## TUBB4A, Tubulin beta-4A chain, Macaca fascicularis

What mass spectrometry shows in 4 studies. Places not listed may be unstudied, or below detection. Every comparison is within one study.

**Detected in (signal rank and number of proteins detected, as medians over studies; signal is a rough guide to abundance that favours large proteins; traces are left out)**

- sperm	rank 3 of 1500 (1 study)
- cerebral cortex	rank 49 of 5300 (1 study)
- spinal cord	rank 120 of 5200 (1 study)
- liver	rank 340 of 4300 (1 study)

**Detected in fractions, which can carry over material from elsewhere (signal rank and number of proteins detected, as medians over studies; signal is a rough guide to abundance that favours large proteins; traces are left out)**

- cerebral cortex, synaptosomes	rank 31 of 7900 (1 study)